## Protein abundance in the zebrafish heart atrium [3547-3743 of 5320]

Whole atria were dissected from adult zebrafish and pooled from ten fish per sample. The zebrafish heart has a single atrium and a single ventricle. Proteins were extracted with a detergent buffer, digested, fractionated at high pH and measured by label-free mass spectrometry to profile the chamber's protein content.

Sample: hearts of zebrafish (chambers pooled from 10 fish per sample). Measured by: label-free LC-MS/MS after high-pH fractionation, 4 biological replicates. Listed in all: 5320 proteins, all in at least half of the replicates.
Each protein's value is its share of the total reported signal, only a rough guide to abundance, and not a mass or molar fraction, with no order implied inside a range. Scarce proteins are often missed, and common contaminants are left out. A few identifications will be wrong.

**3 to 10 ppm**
Gene	Protein name
abcd3a	ATP-binding cassette, sub-family D (ALD), member 3a
acot22	si:dkey-288i20.1
adal	adenosine deaminase-like
adpgk	ADP-dependent glucokinase
agr1	
ambp	alpha-1-microglobulin/bikunin precursor
ANPEP	Uncharacterized protein
antxr2a	anthrax toxin receptor 2a
aplp2	amyloid beta (A4) precursor-like protein 2
arfgef1	ADP-ribosylation factor guanine nucleotide-exchange factor 1(brefeldin A-inhibited)
arhgef7b	Rho guanine nucleotide exchange factor (GEF) 7b
arl15b	ADP-ribosylation factor-like 15b
ash2l	ash2 (absent, small, or homeotic)-like (Drosophila)
atp6v0a1b	ATPase, H+ transporting, lysosomal V0 subunit a isoform 1b
bcan	brevican
bloc1s2	biogenesis of lysosome-related organelles complex-1, subunit 2
bptf	bromodomain PHD finger transcription factor
brd4	Bromodomain-containing protein 4
c1qa	complement component 1, q subcomponent, A chain
cab39	calcium binding protein 39
cacybp	calcyclin binding protein
caprin1b	cell cycle associated protein 1b
cavin4a	muscle-related coiled-coil protein
cbln13	cerebellin 13
CC2D1A	coiled-coil and C2 domain containing 1A
ccdc47	coiled-coil domain containing 47
cdc73	cell division cycle 73, Paf1/RNA polymerase II complex component, homolog (S. cerevisiae)
cdnf	cerebral dopamine neurotrophic factor
CECR5	cat eye syndrome chromosome region, candidate 5
chm	choroideremia (Rab escort protein 1)
cisd2	CDGSH iron-sulfur domain-containing protein 2
clpxa	ClpX caseinolytic peptidase X homolog a
cpsf1	cleavage and polyadenylation specific factor 1
CR376783.1	Uncharacterized protein
csnk1da	Casein kinase I isoform delta-A
ctps1a	CTP synthase 1a
cul4a	cullin 4A
cyp2aa1	cytochrome P450, family 2, subfamily AA, polypeptide 1
cyp3c1	cytochrome P450, family 3, subfamily c, polypeptide 1
dap	death associated protein
dcun1d2a	DCN1, defective in cullin neddylation 1, domain containing 2a
dcxr	dicarbonyl/L-xylulose reductase
ddx23	DEAD (Asp-Glu-Ala-Asp) box polypeptide 23
dnaja3b	DnaJ (Hsp40) homolog, subfamily A, member 3B
dnajb1b	DnaJ (Hsp40) homolog, subfamily B, member 1b
DST	dystonin
dvl2	dishevelled, dsh homolog 2 (Drosophila)
eif2b5	eukaryotic translation initiation factor 2B, subunit 5 epsilon
emc8	ER membrane protein complex subunit 8
emsy	chromosome 11 open reading frame 30
ENSDARG00000015599	X-ray repair complementing defective repair in Chinese hamster cells 5
ENSDARG00000089389	Uncharacterized protein
esyt2a	extended synaptotagmin-like protein 2a
f9b	coagulation factor IXb
fam129bb	family with sequence similarity 129, member Bb
fam185a	family with sequence similarity 185, member A
fam50a	family with sequence similarity 50, member A
fas	Fas (TNF receptor superfamily, member 6)
fbxo44	F-box protein 44
fermt3b	fermitin family member 3b
fhl5	four and a half LIM domains 5
FO904873.1	ClpB caseinolytic peptidase B homolog (E. coli)
fryl	furry homolog-like (Drosophila)
fth1a	ferritin, heavy polypeptide 1a
gabpa	GA-binding protein transcription factor, alpha subunit
galnt7	UDP-N-acetyl-alpha-D-galactosamine: polypeptide N-acetylgalactosaminyltransferase 7
gatb	Glutamyl-tRNA(Gln) amidotransferase subunit B, mitochondrial
glod5	Glyoxalase domain-containing protein 5
glrx2	glutaredoxin 2
gls2b	glutaminase 2 (liver, mitochondrial)
gnal	guanine nucleotide binding protein (G protein), alpha activating activity polypeptide, olfactory type
hacd3	Very-long-chain (3R)-3-hydroxyacyl-CoA dehydratase
hbbe1.2	hemoglobin beta embryonic-1.2
hbl2	hexose-binding lectin 2
hdhd2	haloacid dehalogenase-like hydrolase domain containing 2
heatr3	HEAT repeat containing 3
hhatla	hedgehog acyltransferase-like, a
htatip2	HIV-1 Tat interactive protein 2
igf2bp2a	insulin-like growth factor 2 mRNA binding protein 2a
ikbkg	inhibitor of kappa light polypeptide gene enhancer in B-cells, kinase gamma
inpp5f	inositol polyphosphate-5-phosphatase F
itgav	integrin, alpha V
itm2ba	integral membrane protein 2Ba
kdm3b	Uncharacterized protein
letmd1	LETM1 domain containing 1
limch1b	LIM and calponin homology domains 1b
lin9	Protein lin-9 homolog
lmod2a	leiomodin 2 (cardiac) a
LOC799904	III-FBPL precursor (LOC799904), mRNA
lrba	LPS-responsive vesicle trafficking, beach and anchor containing
lyrm5b	LYR motif-containing protein 5B
man2b1	mannosidase, alpha, class 2B, member 1
masp2	mannan-binding lectin serine peptidase 2
mat2al	methionine adenosyltransferase II, alpha-like
mcfd2	multiple coagulation factor deficiency 2
mical2b	[F-actin]-monooxygenase mical2b
micu2	mitochondrial calcium uptake 2
mrpl16	mitochondrial ribosomal protein L16
mrpl23	Large ribosomal subunit protein uL23m
mrpl4	Large ribosomal subunit protein uL4m
mrps33	mitochondrial ribosomal protein S33
mrps6	mitochondrial ribosomal protein S6
mtx1a	metaxin 1a
mycbp2	MYC binding protein 2
myl4	myosin, light chain 4, alkali
MYPN	myopalladin
napgb	N-ethylmaleimide-sensitive factor attachment protein, gamma
nbas	NBAS subunit of NRZ tethering complex
ncor1	nuclear receptor co-repressor 1
nenf	neuron derived neurotrophic factor
nid2a	nidogen 2a (osteonidogen)
npc1	Niemann-Pick disease, type C1
nt5e	5-nucleotidase, ecto (CD73)
nudcd1	NudC domain containing 1
osbpl9	oxysterol binding protein-like 9
pafah1b3	platelet-activating factor acetylhydrolase, isoform Ib, gamma subunit
parp12a	poly (ADP-ribose) polymerase family, member 12a
pawr	PRKC, apoptosis, WT1, regulator
pde6d	phosphodiesterase 6D, cGMP-specific, rod, delta
pla2g4aa	cytosolic phospholipase a2
plekho2	pleckstrin homology domain containing, family O member 2
plscr3b	phospholipid scramblase 3b
ppp6r3	protein phosphatase 6, regulatory subunit 3
ppwd1	peptidylprolyl isomerase domain and WD repeat containing 1
PREB	prolactin regulatory element binding
prkcda	protein kinase C, delta a
prrc1	Protein PRRC1
psmb12	proteasome (prosome, macropain) subunit, beta type, 11
psmg1	Proteasome assembly chaperone 1
ptbp3	polypyrimidine tract binding protein 3
r3hcc1l	R3H domain and coiled-coil containing 1-like
rab8a	RAB8A, member RAS oncogene family
rae1	mRNA export factor
ranbp10	RAN binding protein 10
rars2	arginyl-tRNA synthetase 2, mitochondrial (putative)
rbbp5	retinoblastoma binding protein 5
rbm25b	RNA binding motif protein 25
rbm39a	RNA binding motif protein 39a
rbm4.1	RNA-binding protein 4.1
rnps1	RNA binding protein S1, serine-rich domain
rpz6	rapunzel3 (rpz3), mRNA
rtf1	Rtf1, Paf1/RNA polymerase II complex component, homolog (S. cerevisiae)
sar1ab	SAR1 gene homolog Ab (S. cerevisiae)
sdhaf4	chromosome 6 open reading frame 57
sepsecs	Sep (O-phosphoserine) tRNA:Sec (selenocysteine) tRNA synthase
SERPINA10	Uncharacterized protein
sfxn5a	sideroflexin 5a
si:ch211-113g11.6	
si:ch211-153b23.5	
si:ch211-201o1.1	
si:ch211-236p5.2	
si:ch73-22o12.1	
si:dkey-7j14.6	si:dkey-7j14.6
si:dkeyp-55f12.3	si:dkeyp-55f12.3
siae	sialic acid acetylesterase
skiv2l2	superkiller viralicidic activity 2-like 2
slc16a10	Monocarboxylate transporter 10
slc25a36a	Solute carrier family 25 member 36-A
slc25a6	solute carrier family 25 (mitochondrial carrier
smarca2	SWI/SNF related, matrix associated, actin dependent regulator of chromatin, subfamily a, member 2
smarcc2	SWI/SNF related, matrix associated, actin dependent regulator of chromatin, subfamily c, member 2
smndc1	Survival of motor neuron-related-splicing factor 30
snap25a/snap25b	Synaptosomal-associated protein 25-A
snrnp40	small nuclear ribonucleoprotein 40 (U5)
SSH3	Uncharacterized protein
STBD1	starch binding domain 1
stx7l	syntaxin 7-like
sun1	Sad1 and UNC84 domain containing 1
svila	supervillin a
szrd1	SUZ RNA-binding domain-containing
tbxas1	thromboxane A synthase 1 (platelet, cytochrome P450, family 5, subfamily A)
tdrkh	tudor and KH domain containing
tfe3b	transcription factor binding to IGHM enhancer 3b
thoc1	THO complex 1
tigarb	chromosome 12 open reading frame 5
tmco1	Calcium load-activated calcium channel
tmem126a	transmembrane protein 126A
tmem223	Transmembrane protein 223
top3b	topoisomerase (DNA) III beta
ube2g1a	ubiquitin-conjugating enzyme E2G 1a (UBC7 homolog, yeast)
ugt5f1	UDP glucuronosyltransferase 5 family, polypeptide F1
usf2	upstream transcription factor 2, c-fos interacting
usp25	ubiquitin specific protease 25
usp2a	ubiquitin specific peptidase 2a
vps16	vacuolar protein sorting protein 16
vps26bl	vacuolar protein sorting 26 homolog B, like
wbp2nl	WBP2 N-terminal like
wdr26a	Uncharacterized protein
yme1l1b	YME1-like 1b
ythdf2	YTH domain-containing family protein 2
zgc:153722	
zgc:165653	
zgc:56556	chromosome 5 open reading frame 22
zgc:66313	
zgc:77082	4-hydroxy-2-oxoglutarate aldolase, mitochondrial
zgc:86718	osteoclast stimulating factor 1
znf330	zinc finger protein 330